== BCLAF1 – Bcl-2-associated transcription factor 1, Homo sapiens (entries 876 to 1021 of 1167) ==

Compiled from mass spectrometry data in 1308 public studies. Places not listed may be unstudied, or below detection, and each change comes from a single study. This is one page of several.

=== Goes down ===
* day 120 vs day 0 of differentiation — human cerebral organoids derived from stem cells — 1.4× (n=4)
* cortical organoids (BrainPhys medium) vs undifferentiated iPSCs — 10-week cortical organoids differentiated from human induced pluripotent stem cells vs human induced pluripotent stem cells (UCLiOO017-A-1 line) — 2.6× (n=3)
* Plasmax vs DMEM culture medium — human CRL-1620 brain cancer cells — 2.6× (n=3)
* Plasmax vs EMEM culture medium — human CRL-1620 brain cancer cells — 2.9× (n=3)
* Httex1 72Q vs Httex1 16Q — urea-soluble insoluble fraction of human HEK293 cells transfected with huntingtin exon 1 constructs — 2× (n=3)
* SDHA knockout vs control — human HEK293 cells — 1.5× (n=3)
* cysteine-free medium vs complete medium (24 h) — human HEK293T cells — 1.7× (n=4)
* MG132 vs DMSO in cysteine-free medium — human HEK293T cells — 1.6× (n=4)
* day 12 of HC3X differentiation vs day 0 undifferentiated — human induced pluripotent stem cells undergoing hepatogenic differentiation — 2× (n=4)
* day 20 of HC3X differentiation vs day 0 undifferentiated — human induced pluripotent stem cells undergoing hepatogenic differentiation — 1.8× (n=4)
* venetoclax-azacitidine resistant subline vs parental — human HL-60 acute myeloid leukemia cells — 2.5× (n=4)
* ionizing radiation-induced senescence vs proliferating cells — human hTERT RPE-1 retinal pigment epithelial cells — 1.5× (n=4)
* Zika virus infection vs mock, in empty-vector control cells — human Huh7.5 hepatoma cells transduced with lentivirus — 4.8× (n=4)
* day 1 vs day 0 of neuronal differentiation — H9 human embryonic stem cells differentiating into induced neurons by NGN2 induction — 1.5× (n=2)
* day 2 vs day 0 of neuronal differentiation — H9 human embryonic stem cells differentiating into induced neurons by NGN2 induction — 1.3× (n=2)
* day 40 neurons vs undifferentiated iPSCs — human iPSC-derived NGN2-induced glial-free excitatory neurons (igNeurons) differentiated from iPSCs — 1.7× (n=3)
* heat shock (3 h recovery) vs mock shock — NP-40-soluble proteins of human K562 cells — 1.3× (n=3)
* MYLIP knockdown vs non-targeting control — lysosomes isolated by Lyso-IP from human K562 CRISPRi cells (total lysosomal extract) — 1.7× (n=3)
* ATP6V1E1 knockdown vs non-targeting control — lysosomes isolated by Lyso-IP from human K562 CRISPRi cells (total lysosomal extract) — 2.4× (n=3)
* fibrotic honeycomb airways vs non-fibrotic control airways — airway cells laser-microdissected from human lung tissue sections — 1.6× (n=6)
* ruxolitinib vs untreated, both in hypoxia (1% O2) — mitochondria isolated from human MCF-7 cells — 2.5×
* palbociclib (7 days) vs DMSO, in serum-containing medium — human MDA-MB-231 breast cancer cells — 1.6× (n=2)
* palbociclib (7 days) vs DMSO, serum-free medium for the last 24 h — human MDA-MB-231 breast cancer cells — 1.3× (n=3)
* formalin-fixed paraffin-embedded vs fresh frozen preservation — WHO grade I meningioma tumour tissue from patients — 1.9× (n=8)
* COX4I1 sgRNA vs control sgRNA — mitochondria isolated from human MOLM-13 Cas9-expressing leukemia cells — 1.5× (n=3)
* 3D neurosphere culture vs 2D monolayer culture — iPSC-derived neural stem cells from human donors — 1.4× (n=5)
* BCL2 inhibitor (72 h) vs DMSO — human high-grade serous ovarian cancer cells — 1.6× (n=3)
* MEK inhibitor (72 h) vs DMSO — human high-grade serous ovarian cancer cells — 1.5× (n=3)
* PC3 prostate cancer cells vs benign RWPE-1 cells, both in MEM — human PC3 prostate cancer cells vs human RWPE-1 benign prostate epithelial cells — 2× (n=3)
* hypoxia (1% O2, 24 h) vs normoxia (20% O2, 24 h) — primary proximal tubular epithelial cells cultured from human kidney — 1.4× (n=3)
* day 8 vs day 0 of neuronal induction, 2D culture — human ReNcell neural stem cells differentiated into neurons — 1.3× (n=2)
* day 18 vs day 0 of neuronal induction, 2D culture — human ReNcell neural stem cells differentiated into neurons — 1.4× (n=2)
* retinoic acid in 10% FBS for 6 days vs undifferentiated — human SH-SY5Y neuroblastoma cells — 1.5× (n=3)
* periprosthetic joint infection vs non-infectious arthroplasty failure — sonicate fluid from arthroplasty components removed at revision surgery from people — 2× (n=24)
* EZH2 inhibitor vs DMSO — human SU-DHL-6 diffuse large B cell lymphoma cells — 3.1× (n=4)
* aging vs control — human WI-38 fibroblast cells — 1.7×

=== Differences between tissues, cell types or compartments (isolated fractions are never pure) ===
* CAF secretome vs colorectal cancer cell secretome — Homo sapiens culture medium — 1.6× lower (n=9)
* nucleus vs cytosol, resting cells — Homo sapiens CD4+ T cells — 5.9× higher (n=3)
* isolated cerebral vessels vs bulk cortical tissue — cortical brain tissue of healthy adult humans — 3.9× higher (n=4)
* nucleus vs cytoplasm in mock-infected cells — Homo sapiens cultured cells — 67× higher (n=4)
* epithelium overlying fibroblastic foci vs IPF alveoli — laser-capture microdissected formalin-fixed lung tissue from humans — 3.3× higher (n=11)
* fibroblasts vs iPSCs — Homo sapiens — 1.4× lower (n=3)
* nuclear vs cytoplasmic fraction, mock-infected — Homo sapiens foreskin fibroblasts — 49× higher (n=3)
* nuclear fraction vs cytoplasmic fraction — Homo sapiens HEK293F cells — 76× higher (n=4)
* microsomes vs cell lysate — human HEK293T cells expressing cleavable epitope-tagged SEC61b — 2.4× higher (n=3)
* Huh-7 Lunet hepatoma cells vs HEK293 cells — Homo sapiens — 1.5× lower (n=4)
* HUVECs vs iPSCs — Homo sapiens — 2.5× lower (n=3)
* neurites vs somata, wild-type ZNF804A — Homo sapiens iPSC-derived cortical neurons — 2.3× lower (n=5)
* liver sinusoidal endothelial cells vs hepatocytes — Homo sapiens — 1.7× higher (n=3)
* low-density vs normal-density neutrophils, both from G-CSF-treated donors — Homo sapiens — 3.4× higher (n=6)
* nucleus vs whole cell input — human neural stem cells — 2.4× higher (n=4)
* nucleus vs cytosol — human neural stem cells — 8.4× higher (n=4)
* small extracellular vesicles vs cell lysate — human SW480 colorectal cancer cells — quantified only in SW480 lysate (n=3)
* small membrane-bound remnants vs cell lysate — human SW620 colorectal cancer cells — quantified only in SW620 lysate (n=3)
* visceral vs subcutaneous adipose tissue — Homo sapiens — 1.6× lower (n=32)
* whole adipose tissue vs stromal vascular fraction — Homo sapiens — 1.8× lower (n=7)

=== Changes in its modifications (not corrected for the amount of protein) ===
* K332 acetylation (Q9NYF8): KANSL2 knockout vs wild type — human JJN3 multiple myeloma cells — 1.6× higher (n=4)
* K681 acetylation (Q9NYF8): MS-275 (3 µM, 24 h) vs untreated — human HAP1 cells — 1.3× lower (n=3)
* S119 and/or S122 and/or S125 phosphorylation (Q9NYF8): LB-100 (4 µM, 12 h) vs untreated — human SW-480 colorectal adenocarcinoma cells — 1.6× lower (n=4)
* S125 phosphorylation (Q9NYF8): MRTX1257 (24 h) vs DMSO — human NCI-H358 lung cancer cells — 1.8× higher (n=4)
* S125 phosphorylation (Q9NYF8): MRTX1257 (24 h) vs DMSO — human MIA PaCa-2 pancreatic cancer cells — 2.2× higher (n=4)
* S125 phosphorylation (Q9NYF8): MRTX1257 (24 h) vs DMSO — human SW837 colorectal cancer cells — 1.7× higher (n=4)
* S125 phosphorylation (Q9NYF8): MRTX1257 (72 h) vs DMSO — human SW837 colorectal cancer cells — 2.1× higher (n=4)
* S148 phosphorylation (Q9NYF8): MRTX1257 (24 h) vs DMSO — human MIA PaCa-2 pancreatic cancer cells — 2.9× higher (n=4)
* S153 phosphorylation (Q9NYF8): z-VAD-FMK added to carfilzomib vs carfilzomib alone — human MM.1S multiple myeloma cells — 2.5× lower (n=3)
* S161 phosphorylation (Q9NYF8): 30 min anti-IgM stimulation vs unstimulated, both with DMSO solvent — human BL-2 Burkitt lymphoma cells — 1.5× higher (n=2)
* S161 phosphorylation (Q9NYF8): doxycycline-induced KRAS G12D vs vehicle — human iPSC-derived alveolar epithelial type 2 cells carrying doxycycline-inducible KRAS G12D — 1.3× higher (n=4)
* S161 phosphorylation (Q9NYF8): MRTX1257 (24 h) vs DMSO — human SW837 colorectal cancer cells — 1.7× higher (n=4)
* S177 phosphorylation (Q9NYF8): hypoxia and glucose deprivation vs normoxia and glucose-replete — human 5637 bladder cancer cells — 1.7× higher (n=3)
* S177 phosphorylation (Q9NYF8): 10% serum (10 min) vs untreated — human BT-474 cells — 1.6× lower (n=4)
* S177 phosphorylation (Q9NYF8): advanced heart failure vs non-failing control — left ventricle myocardium of adult humans — 1.6× higher (n=8)
* S177 phosphorylation (Q9NYF8): 10% serum (10 min) vs untreated — human ML-1 cells — 1.7× lower (n=4)
* S177 phosphorylation (Q9NYF8): cisplatin for 24 h vs untreated, V5-CT45 cells — human OVCAR5 ovarian cancer cells — 1.6× lower (n=4)
* S177 phosphorylation (Q9NYF8): USP7 inhibitor (2 h) vs untreated — human retinal pigment epithelial cells — 1.4× lower (n=3)
* S177 phosphorylation (Q9NYF8): USP7 inhibitor (4 h) vs untreated — human retinal pigment epithelial cells — 1.3× lower (n=2)
* S177 phosphorylation (Q9NYF8): okadaic acid vs untreated — human retinal pigment epithelial cells — 1.6× lower (n=3)
* S177 phosphorylation (Q9NYF8): DYRK1B-SFB overexpression (doxycycline, 36 h) vs DYRK1B control line — human RPE1 epithelial cells — 1.3× lower (n=2)
* S181 phosphorylation (Q9NYF8): 2 µM rosiglitazone vs solvent control — differentiated human SGBS adipocytes at day 12 — 2.1× lower (n=4)
* S183 phosphorylation (Q9NYF8): ionizing irradiation vs not irradiated, RICTOR knockdown — human ACHN kidney cancer cells with RICTOR shRNA — 2.2× higher (n=4)
* S183 phosphorylation (Q9NYF8): 10% serum (10 min) vs untreated — human BT-474 cells — 2.3× lower (n=4)
* S183 phosphorylation (Q9NYF8): MRTX1257 (24 h) vs DMSO — human NCI-H358 lung cancer cells — 1.6× lower (n=4)
* S183 phosphorylation (Q9NYF8): activation for 6 h vs unstimulated — human Jurkat T cells — 1.6× higher (n=3)
* S183 phosphorylation (Q9NYF8): tamoxifen-resistant (TAMR) vs parental, both serum-starved and unstimulated — human MCF7 breast cancer cells — 4.2× higher (n=3)
* S183 phosphorylation (Q9NYF8): M2a (M-CSF, then IL-4 and IL-13) vs M1 (GM-CSF, then LPS and IFN-γ) — primary human monocyte-derived macrophages differentiated in vitro from blood CD14+ monocytes — 12× lower (n=4)
* S183 phosphorylation (Q9NYF8): cisplatin for 24 h vs untreated, V5 control cells — human OVCAR5 ovarian cancer cells — 4× higher (n=4)
* S183 phosphorylation (Q9NYF8): cisplatin for 24 h vs untreated, V5-CT45 cells — human OVCAR5 ovarian cancer cells — 4.1× higher (n=4)
* S183 phosphorylation (Q9NYF8): 2 µM rosiglitazone vs solvent control — differentiated human SGBS adipocytes at day 12 — 1.6× higher (n=4)
* S183 phosphorylation (Q9NYF8): differentiated adipocytes (solvent) vs preadipocytes — differentiated human SGBS adipocytes at day 12 vs human SGBS preadipocytes — 2× lower (n=4)
* S183 phosphorylation (Q9NYF8): SCF (8 min) vs untreated — human skin-derived mast cells cultured from skin — quantified only in SCF 8 min (n=3)
* S183 phosphorylation (Q9NYF8): 8 days vs 0 min of differentiation — human pluripotent stem cells differentiating into cerebral organoids — 1.4× lower (n=4)
* S183 phosphorylation (Q9NYF8): additional 10% serum (10 min) vs untreated — human SU-DHL-4 cells — 5.4× higher (n=4)
* S183 phosphorylation (Q9NYF8): ionizing irradiation vs untreated, urea lysis — human U2OS osteosarcoma cells — 3.1× higher (n=3)
* S183 phosphorylation (Q9NYF8): ionizing irradiation vs untreated, RNA-Bee lysis — human U2OS osteosarcoma cells — 2.9× higher (n=3)
* S196 phosphorylation (Q9NYF8): MRTX1257 (24 h) vs DMSO — human MIA PaCa-2 pancreatic cancer cells — 1.5× higher (n=4)
* S196 phosphorylation (Q9NYF8): USP7 inhibitor (4 h) vs untreated — human retinal pigment epithelial cells — 1.6× higher (n=2)
* S196 phosphorylation (Q9NYF8): okadaic acid vs untreated — human retinal pigment epithelial cells — 1.8× higher (n=3)
* S196 phosphorylation (Q9NYF8): 4 days vs 0 min of differentiation — human pluripotent stem cells differentiating into cerebral organoids — 1.3× higher (n=4)
* S198 phosphorylation (Q9NYF8): activation for 6 h vs unstimulated — human Jurkat T cells — 1.6× lower (n=3)
* S198 phosphorylation (Q9NYF8): USP7 inhibitor (4 h) vs untreated — human retinal pigment epithelial cells — 1.7× higher (n=2)
* S198 phosphorylation (Q9NYF8): okadaic acid vs untreated — human retinal pigment epithelial cells — 1.8× higher (n=3)
* S198 phosphorylation (Q9NYF8): DYRK1B-SFB overexpression (doxycycline, 36 h) vs DYRK1B control line — human RPE1 epithelial cells — 1.6× higher (n=2)
* S198 phosphorylation (Q9NYF8): 2 µM rosiglitazone vs solvent control — differentiated human SGBS adipocytes at day 12 — 2.3× lower (n=4)
* S198 phosphorylation (Q9NYF8): MRTX1257 (72 h) vs DMSO — human SW837 colorectal cancer cells — 1.6× lower (n=4)
* S222 phosphorylation (Q9NYF8): hypoxia and glucose deprivation vs normoxia and glucose-replete — human 5637 bladder cancer cells — 2.6× higher (n=3)
* S222 phosphorylation (Q9NYF8): 30 min anti-IgM stimulation vs unstimulated, both with DMSO solvent — human BL-2 Burkitt lymphoma cells — 1.5× lower (n=2)
* S222 phosphorylation (Q9NYF8): 10% serum (10 min) vs untreated — human cardiac myocytes (HCM) in culture — 1.9× lower (n=4)
* S222 phosphorylation (Q9NYF8): activation for 6 h vs unstimulated — human Jurkat T cells — 1.8× lower (n=3)
* S222 phosphorylation (Q9NYF8): DYRK1A(WT)-SFB overexpression vs parental — human RPE-1 retinal pigment epithelial cells — 1.4× higher (n=4)
* S222 phosphorylation (Q9NYF8): 2 µM rosiglitazone vs solvent control — differentiated human SGBS adipocytes at day 12 — 1.8× higher (n=4)
* S222 phosphorylation (Q9NYF8): MRTX1257 (24 h) vs DMSO — human SW837 colorectal cancer cells — 1.4× higher (n=4)
* S222 phosphorylation (Q9NYF8): MRTX1257 (72 h) vs DMSO — human SW837 colorectal cancer cells — 2.5× higher (n=4)
* S225 phosphorylation (Q9NYF8): 10% serum (10 min) vs untreated — human ML-1 cells — 170× lower (n=4)
* S228 phosphorylation (Q9NYF8): HBSS starvation (1 h) vs fed DMEM — human A549 cells — 2.1× lower (n=6)
* S228 phosphorylation (Q9NYF8): LB-100 (4 µM, 12 h) vs untreated — human SW-480 colorectal adenocarcinoma cells — 1.7× lower (n=4)
* S243 phosphorylation (Q9NYF8): 10% serum (10 min) vs untreated — human HepG2 cells — 190× higher (n=4)
* S259 phosphorylation (Q9NYF8): cisplatin for 24 h vs untreated, V5-CT45 cells — human OVCAR5 ovarian cancer cells — quantified only in CT45 cisplatin 24h (n=4)
* S262 phosphorylation (Q9NYF8): HBSS starvation (1 h) vs fed DMEM — human A549 cells — 2.7× higher (n=6)
* S262 phosphorylation (Q9NYF8): 10% serum (10 min) vs untreated — human MIA PaCa-2 cells — 9.5× lower (n=4)
* S262 phosphorylation (Q9NYF8): copanlisib plus subasumstat (24 h) vs vehicle control (24 h) — human pancreatic ductal adenocarcinoma cells — 1.7× higher (n=3)
* S262 phosphorylation (Q9NYF8): USP7 inhibitor (2 h) vs untreated — human retinal pigment epithelial cells — 1.5× higher (n=3)
* S262 phosphorylation (Q9NYF8): USP7 inhibitor (4 h) vs untreated — human retinal pigment epithelial cells — 1.8× higher (n=2)
* S264 phosphorylation (Q9NYF8): USP7 inhibitor (2 h) vs untreated — human retinal pigment epithelial cells — 1.3× higher (n=3)
* S264 phosphorylation (Q9NYF8): USP7 inhibitor (4 h) vs untreated — human retinal pigment epithelial cells — 1.4× higher (n=2)
* S264 phosphorylation (Q9NYF8): DYRK1B-SFB overexpression (doxycycline, 36 h) vs DYRK1B control line — human RPE1 epithelial cells — 1.4× higher (n=2)
* S264 phosphorylation (Q9NYF8): 2 µM rosiglitazone vs solvent control — differentiated human SGBS adipocytes at day 12 — 2.7× lower (n=4)
* S264 phosphorylation (Q9NYF8): differentiated adipocytes (solvent) vs preadipocytes — differentiated human SGBS adipocytes at day 12 vs human SGBS preadipocytes — 5.4× higher (n=4)
* S268 phosphorylation (Q9NYF8): monkeypox virus infection (24 h) vs mock — human foreskin fibroblast HFF-1 cells — 2.4× lower (n=5)
* S268 phosphorylation (Q9NYF8): M2a (M-CSF, then IL-4 and IL-13) vs M1 (GM-CSF, then LPS and IFN-γ) — primary human monocyte-derived macrophages differentiated in vitro from blood CD14+ monocytes — 5.3× lower (n=4)
* S268 phosphorylation (Q9NYF8): copanlisib plus subasumstat (24 h) vs vehicle control (24 h) — human pancreatic ductal adenocarcinoma cells — 1.6× higher (n=3)
* S268 phosphorylation (Q9NYF8): USP7 inhibitor (2 h) vs untreated — human retinal pigment epithelial cells — 2× higher (n=3)
* S268 phosphorylation (Q9NYF8): USP7 inhibitor (4 h) vs untreated — human retinal pigment epithelial cells — 3.2× higher (n=2)
* S268 phosphorylation (Q9NYF8): okadaic acid vs untreated — human retinal pigment epithelial cells — 2× higher (n=3)
* S268 phosphorylation (Q9NYF8): DYRK1A(WT)-SFB overexpression vs parental — human RPE-1 retinal pigment epithelial cells — 1.3× higher (n=4)
* S268 phosphorylation (Q9NYF8): kinase-dead DYRK1A(K188R)-SFB vs wild-type DYRK1A-SFB overexpression — human RPE-1 retinal pigment epithelial cells — 1.6× lower (n=4)
* S268 phosphorylation (Q9NYF8): 2 µM rosiglitazone vs solvent control — differentiated human SGBS adipocytes at day 12 — 2.3× lower (n=4)
* S268 phosphorylation (Q9NYF8): differentiated adipocytes (solvent) vs preadipocytes — differentiated human SGBS adipocytes at day 12 vs human SGBS preadipocytes — 3.6× higher (n=4)
* S268 phosphorylation (Q9NYF8): SCF (30 min) vs untreated — human skin-derived mast cells cultured from skin — 5.5× lower (n=3)
* S268 phosphorylation (Q9NYF8): SCF (30 min) vs untreated — human skin-derived mast cells cultured from foreskin tissue — 5.5× lower (n=3)
* S276 phosphorylation (Q9NYF8): DYRK1B-SFB overexpression (doxycycline, 36 h) vs DYRK1B control line — human RPE1 epithelial cells — 1.6× lower (n=2)
* S285 phosphorylation (Q9NYF8): CT45 siRNA vs control siRNA, untreated — human 59M ovarian cancer cells — 1.7× higher (n=4)
* S285 phosphorylation (Q9NYF8): RICTOR shRNA vs scrambled shRNA, both not irradiated — human ACHN kidney cancer cells with RICTOR shRNA vs human ACHN kidney cancer cells with scrambled shRNA — 25× higher (n=4)
* S285 phosphorylation (Q9NYF8): calcium ionophore-derived EVs (30 min) vs PBS — human HMEC-1 microvascular endothelial cells — 1.6× higher (n=3)
* S285 phosphorylation (Q9NYF8): activation for 6 h vs unstimulated — human Jurkat T cells — 1.7× lower (n=3)
* S285 phosphorylation (Q9NYF8): pancreatic tumor vs non-tumor tissue — human pancreatic tissue — 2.4× higher (n=15)
* S285 phosphorylation (Q9NYF8): USP7 inhibitor (4 h) vs untreated — human retinal pigment epithelial cells — 1.3× lower (n=2)
* S287 phosphorylation (Q9NYF8): ionizing irradiation vs not irradiated, scrambled shRNA — human ACHN kidney cancer cells with scrambled shRNA — 46× lower (n=4)